## Protein Tmem189 (Tmem189) in Rattus norvegicus

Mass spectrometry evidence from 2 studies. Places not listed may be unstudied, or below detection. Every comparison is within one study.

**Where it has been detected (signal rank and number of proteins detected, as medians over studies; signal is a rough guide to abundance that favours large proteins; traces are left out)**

• heart  no. 4300 of 6700 (1 study)

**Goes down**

• 3 days of differentiation vs undifferentiated myoblasts, in membrane-enriched fraction of rat L6 myoblast cell line differentiated into myotubes: 1.5-fold (n=3)
• 7-day myotubes vs undifferentiated myoblasts, in membrane-enriched fraction of rat L6 myoblast cell line differentiated into myotubes: 2.1-fold (n=3)